== lec-4 (Galectin), Caenorhabditis elegans ==

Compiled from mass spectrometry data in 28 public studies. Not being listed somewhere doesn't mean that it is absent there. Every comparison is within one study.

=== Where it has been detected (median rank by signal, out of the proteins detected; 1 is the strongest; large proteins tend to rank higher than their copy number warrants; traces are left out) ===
dauer larva; rank 270 of 3100 (1 study)
whole organism; rank 460 of 3800 (7 studies, 320 to 1000)
young adult; rank 450 of 3000 (4 studies, 330 to 2000)
L4 larva; rank 390 of 1700 (1 study)
whole worm; rank 420 of 1400 (1 study)
larva; rank 640 of 3300 (1 study)
whole animal; rank 770 of 4300 (5 studies, 18 to 890)
whole body; rank 880 of 5100 (5 studies, 580 to 970)
adult worm; rank 1000 of 2100 (1 study)
gonad; rank 1400 of 2500 (1 study)

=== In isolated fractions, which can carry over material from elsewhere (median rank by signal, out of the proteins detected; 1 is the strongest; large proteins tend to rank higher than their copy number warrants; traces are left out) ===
whole animal, polysomes; rank 270 of 2900 (1 study)
whole animal, insoluble fraction; rank 440 of 3900 (1 study)
whole-animal lysate, insoluble fraction; rank 650 of 2700 (1 study)
whole-animal lysate, soluble fraction; rank 1200 of 4000 (1 study)

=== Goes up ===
single whole adult Caenorhabditis elegans worms; adult day 10 vs adult day 1: 2.7x (n=10)
single whole adult Caenorhabditis elegans worms; adult day 5 vs adult day 1: 2.8x (n=11)
whole adult C. elegans worms; daf-2(e1370) vs wild type, both at day 15 of adulthood: 3.1x (n=4)
whole adult Caenorhabditis elegans worms fed E. coli HT115; adult day 12 vs adult day 2, both control RNAi: 2x (n=5)

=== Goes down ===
whole daf-2(e1370) mutant Caenorhabditis elegans larvae; L3 larvae (exiting dauer) vs dauer larvae: 3.2x (n=3)
insoluble fraction of lysate from non-synchronized hsp-17 deletion Caenorhabditis elegans heated at 37 °C; added Sip1 vs no added chaperone: 1.7x (n=4)

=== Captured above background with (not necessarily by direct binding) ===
mixed-stage Caenorhabditis elegans whole-animal lysates, GS-tag affinity purifications; GS::RPM-1 (wild-type or ligase-dead) pull-down vs GS::GFP pull-down: 2.9x (n=6)